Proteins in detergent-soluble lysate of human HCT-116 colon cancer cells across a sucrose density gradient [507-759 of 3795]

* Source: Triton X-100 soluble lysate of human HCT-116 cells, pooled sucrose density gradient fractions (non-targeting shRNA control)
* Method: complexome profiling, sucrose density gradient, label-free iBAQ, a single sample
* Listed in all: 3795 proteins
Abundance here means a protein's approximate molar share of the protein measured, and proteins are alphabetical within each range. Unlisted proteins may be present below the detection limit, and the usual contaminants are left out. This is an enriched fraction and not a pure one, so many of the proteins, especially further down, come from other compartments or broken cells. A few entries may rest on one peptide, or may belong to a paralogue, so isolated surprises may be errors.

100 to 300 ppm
Gene name,Protein name,Known location
ACOT7,Cytosolic acyl coenzyme A thioester hydrolase,cytoplasm and cytosol
ACP1,Low molecular weight phosphotyrosine protein phosphatase,cytoplasm
ACTN4,Alpha-actinin-4,nucleus and cytoplasm
ADH5,Alcohol dehydrogenase class-3,cytoplasm
AGPS,"Alkyldihydroxyacetonephosphate synthase, peroxisomal",peroxisome
AHNAK,Neuroblast differentiation-associated protein AHNAK,nucleus
AK1,Adenylate kinase isoenzyme 1,
AK2,"Adenylate kinase 2, mitochondrial",
ALCAM,CD166 antigen,cell membrane and cell projection
ALDH3A2,Aldehyde dehydrogenase family 3 member A2,microsome membrane and endoplasmic reticulum
ALDOC,Fructose-bisphosphate aldolase C,
ANP32E,Acidic leucine-rich nuclear phosphoprotein 32 family member E,cytoplasm and nucleus
ARFGAP1,ADP-ribosylation factor GTPase-activating protein 1,cytoplasm and Golgi
ARFIP1,Arfaptin-1,Golgi
ARL3,ADP-ribosylation factor-like protein 3,Golgi and cytoplasm
ARL6IP5,PRA1 family protein 3,endoplasmic reticulum and cell membrane
ASPH,Aspartyl/asparaginyl beta-hydroxylase,endoplasmic reticulum and sarcoplasmic reticulum membrane
ATIC,Bifunctional purine biosynthesis protein ATIC,cytoplasm and cytosol
ATL3,Atlastin-3,endoplasmic reticulum
ATP1A2,Sodium/potassium-transporting ATPase subunit alpha,
ATP6AP2,Renin receptor,endoplasmic reticulum and lysosome
ATP6V1B2,"V-type proton ATPase subunit B, brain isoform",apical cell membrane and melanosome
ATP6V1F,V-type proton ATPase subunit F,cytoplasmic vesicle and secretory vesicle
BCCIP,BRCA2 and CDKN1A-interacting protein,nucleus and cytoplasm
BCL2L1,Bcl-2-like protein 1,mitochondrion and cytoplasmic vesicle
BRI3BP,BRI3-binding protein,mitochondrion
BUB3,Mitotic checkpoint protein BUB3,
BZW2,Basic leucine zipper and W2 domain-containing protein 2,
CCDC47,PAT complex subunit CCDC47,endoplasmic reticulum and rough endoplasmic reticulum membrane
CCT3,T-complex protein 1 subunit gamma,
CCT6A,T-complex protein 1 subunit zeta,cytoplasm
CCT7,T-complex protein 1 subunit eta,cytoplasm
CCT8,T-complex protein 1 subunit theta,cytoplasm and cytoskeleton
CD151,Tetraspanin,
CDC42SE2,CDC42 small effector protein 2,cytoplasm and cytoskeleton
CERS6,Ceramide synthase 6,endoplasmic reticulum
CIAPIN1,Anamorsin,cytoplasm and nucleus
CMBL,Carboxymethylenebutenolidase homolog,cytoplasm and cytosol
CNN3,Calponin-3,
COX6A1,"Cytochrome c oxidase subunit 6A1, mitochondrial",mitochondrion
COX6C,Cytochrome c oxidase subunit 6C,mitochondrion
CPNE3,Copine-3,nucleus and cytoplasm
CPSF6,Cleavage and polyadenylation-specificity factor subunit 6,
CROCC,Rootletin,
CUTA,Protein CutA,
CYB5R1,NADH-cytochrome b5 reductase 1,membrane
CYBC1,Cytochrome b-245 chaperone 1,endoplasmic reticulum
DCTPP1,dCTP pyrophosphatase 1,mitochondrion and nucleus
DERL1,Derlin-1,endoplasmic reticulum
DHODH,"Dihydroorotate dehydrogenase (quinone), mitochondrial",mitochondrion
DHRS7,Dehydrogenase/reductase SDR family member 7,endoplasmic reticulum
DNAAF5,Dynein axonemal assembly factor 5,cytoplasm and dynein axonemal particle
DNAJA1,DnaJ homolog subfamily A member 1,membrane and cytoplasm
DNAJC19,Mitochondrial import inner membrane translocase subunit TIM14,mitochondrion
DPM1,Dolichol-phosphate mannosyltransferase subunit 1,
DUT,"Deoxyuridine 5-triphosphate nucleotidohydrolase, mitochondrial",
DYNLT1,Dynein light chain Tctex-type 1,Golgi and cytoplasm
EBP,"3-beta-hydroxysteroid-Delta(8),Delta(7)-isomerase",endoplasmic reticulum and nucleus
ECI1,"Enoyl-CoA delta isomerase 1, mitochondrial",mitochondrion
EEF1A2,Elongation factor 1-alpha 2,endoplasmic reticulum
EEF1B2,Elongation factor 1-beta,
EIF1,Eukaryotic translation initiation factor 1,
EMC6,ER membrane protein complex subunit 6,endoplasmic reticulum
EMP3,Epithelial membrane protein 3,membrane
EPHA2,Ephrin type-A receptor 2,cell membrane and cell projection
ETF1,Eukaryotic peptide chain release factor subunit 1,cytoplasm
ETHE1,"Persulfide dioxygenase ETHE1, mitochondrial",
FARSB,Phenylalanine--tRNA ligase beta subunit,cytoplasm
FBXO2,F-box only protein 2,
FDXR,"NADPH:adrenodoxin oxidoreductase, mitochondrial",
FLNA,Filamin-A,cytoplasm and cell cortex
FUBP1,Far upstream element-binding protein 1,
GABARAPL2,Gamma-aminobutyric acid receptor-associated protein-like 2,cytoplasmic vesicle and autophagosome
GART,Trifunctional purine biosynthetic protein adenosine-3,
GLG1,Golgi apparatus protein 1,Golgi and cytoplasm
GLOD4,Glyoxalase domain-containing protein 4,mitochondrion
GOLT1B,Vesicle transport protein GOT1B,Golgi
GPD2,"Glycerol-3-phosphate dehydrogenase, mitochondrial",mitochondrion
GPRC5A,Retinoic acid-induced protein 3,cell membrane and cytoplasmic vesicle membrane
HADHB,"Trifunctional enzyme subunit beta, mitochondrial",mitochondrion and endoplasmic reticulum
HIGD1A,Uncharacterized protein,
HINT3,Adenosine 5'-monophosphoramidase HINT3,cytoplasm and nucleus
HMGA1,High mobility group protein HMG-I/HMG-Y,nucleus and chromosome
HMGB3,High mobility group protein B3,
HMOX2,Heme oxygenase 2,microsome membrane and endoplasmic reticulum
HPRT1,Hypoxanthine-guanine phosphoribosyltransferase,cytoplasm
HSD17B10,3-hydroxyacyl-CoA dehydrogenase type-2,mitochondrion
HSP90AB2P,Putative heat shock protein HSP 90-beta 2,cytoplasm
HSPA4,Heat shock 70 kDa protein 4,cytoplasm
HSPA6,Heat shock 70 kDa protein 6,
HSPH1,Heat shock protein 105 kDa,cytoplasm
HYOU1,Hypoxia up-regulated protein 1,
IDH1,Isocitrate dehydrogenase [NADP] cytoplasmic,cytoplasm and cytosol
IFT25,Intraflagellar transport protein 25 homolog,cell projection and cilium
IMMT,MICOS complex subunit MIC60,mitochondrion
IPO7,Importin-7,cytoplasm and nucleus
JUP,Junction plakoglobin,cell junction and adherens junction
KDELR2,ER lumen protein-retaining receptor 2,endoplasmic reticulum and Golgi
KGD4,Alpha-ketoglutarate dehydrogenase component 4,mitochondrion
KPNA2,Importin subunit alpha-1,cytoplasm and nucleus
LASP1,LIM and SH3 domain protein 1,cytoplasm and cell cortex
LPCAT3,Lysophospholipid acyltransferase 5,endoplasmic reticulum
LRPPRC,"Leucine-rich PPR motif-containing protein, mitochondrial",mitochondrion and nucleus
LSM8,U6 snRNA-associated Sm-like protein LSm8,nucleus
LTA4H,Leukotriene A-4 hydrolase,cytoplasm
LUC7L2,Putative RNA-binding protein Luc7-like 2,
LYPLA1,Acyl-protein thioesterase 1,cytoplasm and cell membrane
M6PR,Cation-dependent mannose-6-phosphate receptor,lysosome
MAGEB2,Melanoma-associated antigen B2,
MAP2K1,Dual specificity mitogen-activated protein kinase kinase 1,cytoplasm and cytoskeleton
MARCKS,Myristoylated alanine-rich C-kinase substrate,cell membrane and cytoplasm
MARCKSL1,MARCKS-related protein,cytoplasm and cytoskeleton
MCM7,DNA replication licensing factor MCM7,nucleus and chromosome
MGST3,Microsomal glutathione S-transferase 3,
MKKS,Alternative protein MKKS,
MMGT1,ER membrane protein complex subunit 5,endoplasmic reticulum and Golgi
MOB1A,MOB kinase activator 1A,
MPST,3-mercaptopyruvate sulfurtransferase,cytoplasm and mitochondrion
MT-ND3,NADH-ubiquinone oxidoreductase chain 3,mitochondrion
MTHFD2,"Bifunctional methylenetetrahydrofolate dehydrogenase/cyclohydrolase, mitochondrial",mitochondrion
MTOR,Serine/threonine-protein kinase mTOR,lysosome and endoplasmic reticulum
MYDGF,Myeloid-derived growth factor,
MYH14,Myosin-14,
MYO18A,Unconventional myosin-XVIIIa,
MYOF,Myoferlin,cell membrane and nucleus
NAMPT,Nicotinamide phosphoribosyltransferase,nucleus and cytoplasm
NAP1L1,Nucleosome assembly protein 1-like 1,
NAT14,N-acetyltransferase 14,
NAXE,NAD(P)H-hydrate epimerase,mitochondrion and secreted
NDRG1,Protein NDRG1,cytoplasm and cytosol
NDUFA12,NADH dehydrogenase [ubiquinone] 1 alpha subcomplex subunit 12,mitochondrion
NDUFA13,NADH dehydrogenase [ubiquinone] 1 alpha subcomplex subunit 13,mitochondrion and nucleus
NDUFA6,NADH dehydrogenase [ubiquinone] 1 alpha subcomplex subunit 6,
NDUFA9,"NADH dehydrogenase [ubiquinone] 1 alpha subcomplex subunit 9, mitochondrial",mitochondrion
NDUFS1,"NADH-ubiquinone oxidoreductase 75 kDa subunit, mitochondrial",mitochondrion
NDUFV1,"NADH dehydrogenase [ubiquinone] flavoprotein 1, mitochondrial",mitochondrion
NEDD8,Ubiquitin-like protein NEDD8,nucleus
NPEPPS,Aminopeptidase,
NPM1,Nucleophosmin,nucleus and nucleolus
NR2C2AP,Nuclear receptor 2C2-associated protein,nucleus
NSDHL,"Sterol-4-alpha-carboxylate 3-dehydrogenase, decarboxylating",endoplasmic reticulum and lipid droplet
NUDT21,Cleavage and polyadenylation specificity factor subunit 5,nucleus and cytoplasm
NUDT5,ADP-sugar pyrophosphatase,
OAT,"Ornithine aminotransferase, mitochondrial",mitochondrion
OCIAD1,OCIA domain-containing protein 1,endosome
OLA1,Obg-like ATPase 1,
PABPC1,Polyadenylate-binding protein,
PCMT1,Protein-L-isoaspartate O-methyltransferase,
PDAP1,28 kDa heat- and acid-stable phosphoprotein,
PDIA4,Protein disulfide-isomerase A4,endoplasmic reticulum and melanosome
PDXK,Pyridoxal kinase,cytoplasm and cytosol
PFDN2,Prefoldin subunit 2,nucleus and cytoplasm
PFKM,"ATP-dependent 6-phosphofructokinase, muscle type",cytoplasm
PGAM1,Phosphoglycerate mutase 1,
PGRMC1,Membrane-associated progesterone receptor component 1,microsome membrane and smooth endoplasmic reticulum membrane
PHPT1,14 kDa phosphohistidine phosphatase,cytoplasm
PLPP2,Phospholipid phosphatase 2,membrane and cell membrane
PNP,Purine nucleoside phosphorylase,cytoplasm
PPIC,Peptidyl-prolyl cis-trans isomerase C,cytoplasm
PPID,Peptidyl-prolyl cis-trans isomerase D,cytoplasm and nucleus
PPP1CA,Serine/threonine-protein phosphatase PP1-alpha catalytic subunit,cytoplasm and nucleus
PPP2CA,Serine/threonine-protein phosphatase 2A catalytic subunit alpha isoform,cytoplasm and nucleus
PPP2R1A,Serine/threonine-protein phosphatase 2A 65 kDa regulatory subunit A alpha isoform,cytoplasm and nucleus
PPP3CA,Serine/threonine-protein phosphatase,
PPT1,Palmitoyl-protein thioesterase 1,
PRAF2,PRA1 family protein 2,endosome membrane
PRDX4,Peroxiredoxin-4,cytoplasm and endoplasmic reticulum
PRNP,Major prion protein,
PRPS1,Ribose-phosphate pyrophosphokinase 1,
PRSS8,Prostasin,cell membrane and secreted
PSMA3,Proteasome subunit alpha type-3,cytoplasm and nucleus
PSMA6,Proteasome subunit alpha type,
PSMD7,26S proteasome non-ATPase regulatory subunit 7,
PTGES2,Prostaglandin E synthase 2,Golgi and cytoplasm
PTPN1,Tyrosine-protein phosphatase non-receptor type 1,endoplasmic reticulum
RAB1A,Ras-related protein Rab-1A,Golgi and endoplasmic reticulum
RAB9A,Ras-related protein Rab-9A,cell membrane and endoplasmic reticulum
RABAC1,PRA1 family protein,
RDH13,Retinol dehydrogenase 13,mitochondrion
RDH14,Retinol dehydrogenase 14,
REEP5,Receptor expression-enhancing protein 5,endoplasmic reticulum and sarcoplasmic reticulum membrane
RER1,Protein RER1,Golgi
RNASEK,Ribonuclease kappa,
RPL9,60S ribosomal protein L9,
RPLP2,Large ribosomal subunit protein P2,
RPS10,Small ribosomal subunit protein eS10,cytoplasm and nucleus
RPS10-NUDT3,RPS10-NUDT3 readthrough,
RPS12,Small ribosomal subunit protein eS12,cytoplasm and nucleus
RPS15A,Uncharacterized protein,
RPS17,Small ribosomal subunit protein eS17,cytoplasm and nucleus
RPS27L,40S ribosomal protein S27,
RPS4X,"Small ribosomal subunit protein eS4, X isoform",cytoplasm and nucleus
RTL8C,Retrotransposon Gag-like protein 8C,
RTN3,Reticulon-3,endoplasmic reticulum and Golgi
RUVBL1,RuvB-like 1,nucleus and nucleoplasm
S100A6,Protein S100-A6,nucleus and cytoplasm
SAR1B,Small COPII coat GTPase SAR1B,endoplasmic reticulum and Golgi
SDHA,"Succinate dehydrogenase [ubiquinone] flavoprotein subunit, mitochondrial",
SEC11A,Signal peptidase complex catalytic subunit SEC11A,endoplasmic reticulum
SERBP1,SERPINE1 mRNA-binding protein 1,cytoplasm and nucleus
SERPINB1,Leukocyte elastase inhibitor,secreted and cytoplasm
SFPQ,"Splicing factor, proline- and glutamine-rich",nucleus and cytoplasm
SFT2D1,Vesicle transport protein SFT2A,membrane
SH3BGRL,Adapter SH3BGRL,cytoplasm and cytosol
SLC30A7,Zinc transporter 7,Golgi and cytoplasmic vesicle
SLC39A14,Metal cation symporter ZIP14,cell membrane and apical cell membrane
SLC44A1,Choline transporter-like protein 1,cell membrane and mitochondrion
SLC52A2,"Solute carrier family 52, riboflavin transporter, member 2",cell membrane
SLIT1,Slit homolog 1 protein,
SMIM20,Small integral membrane protein 20,mitochondrion and secreted
SMIM26,Small integral membrane protein 26,mitochondrion
SNAP23,Synaptosomal-associated protein 23,cell membrane and synapse
SNRPF,Small nuclear ribonucleoprotein F,cytoplasm and cytosol
SNX3,Sorting nexin-3,early endosome and cytoplasmic vesicle
SOD2,"Superoxide dismutase [Mn], mitochondrial",mitochondrion
SORD,Sorbitol dehydrogenase,mitochondrion and cell projection
SPPL2A,Signal peptide peptidase-like 2A,
SPR,Sepiapterin reductase,cytoplasm
SRM,Spermidine synthase,
SRSF2,Serine/arginine-rich-splicing factor 2,
SRXN1,Sulfiredoxin-1,cytoplasm
STK39,STE20/SPS1-related proline-alanine-rich protein kinase,cytoplasm and nucleus
STOM,Stomatin,cell membrane and cytoplasm
STRAP,Serine-threonine kinase receptor-associated protein,cytoplasm and nucleus
SUN2,SUN domain-containing protein 2,nucleus and endosome membrane
TBCD,Tubulin-specific chaperone D,
TCP1,T-complex protein 1 subunit alpha,cytoplasm and cytosol
TIMM13,Mitochondrial import inner membrane translocase subunit Tim13,mitochondrion
TMED1,Transmembrane emp24 domain-containing protein 1,cell membrane and endoplasmic reticulum
TMEM109,Voltage-gated monoatomic cation channel TMEM109,nucleus and endoplasmic reticulum
TMEM205,Transmembrane protein 205,
TMEM30A,Cell cycle control protein 50A,membrane and cell membrane
TMEM50A,Transmembrane protein 50A,membrane
TMPO,"Lamina-associated polypeptide 2, isoform alpha",nucleus and chromosome
TNPO1,Transportin-1,cytoplasm and nucleus
TPT1,Translationally-controlled tumor protein,
U2AF2,U2 snRNP auxiliary factor large subunit,
UBE2H,Ubiquitin-conjugating enzyme E2 H,
UBE2K,Ubiquitin-conjugating enzyme E2 K,cytoplasm
UBL5,Ubiquitin-like protein 5,cytoplasm and nucleus
UQCRQ,Cytochrome b-c1 complex subunit 8,mitochondrion
URM1,Ubiquitin-related modifier 1,cytoplasm
UTS2,Urotensin-2,
VAPB,Vesicle-associated membrane protein-associated protein B/C,endoplasmic reticulum
VCP,Transitional endoplasmic reticulum ATPase,cytoplasm and cytosol
VKORC1,Uncharacterized protein,
WDR1,WD repeat-containing protein 1,cytoplasm and cytoskeleton
XPO7,Exportin-7,cytoplasm and nucleus
XRCC5,X-ray repair cross-complementing protein 5,nucleus and nucleolus
XRCC6,X-ray repair cross-complementing protein 6,nucleus and chromosome
YARS1,"Tyrosine--tRNA ligase, cytoplasmic",cytoplasm and nucleus
YWHAG,14-3-3 protein gamma,cytoplasm and cytosol
YWHAH,14-3-3 protein eta,